Gallus gallus MUM1L1 – MUM1 like 1

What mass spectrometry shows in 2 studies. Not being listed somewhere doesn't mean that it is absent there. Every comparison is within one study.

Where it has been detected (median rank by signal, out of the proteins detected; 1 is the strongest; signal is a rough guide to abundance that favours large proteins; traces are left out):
- midbrain — #2800 of 5800 (1 study)
- chondrogenic micromass culture — #4100 of 5900 (1 study)

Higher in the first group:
- chondrogenic micromass cultures from chicken embryonic limb bud chondroprogenitor cells | day 6 vs day 1 of chondrogenic culture | 2.5× (n=3)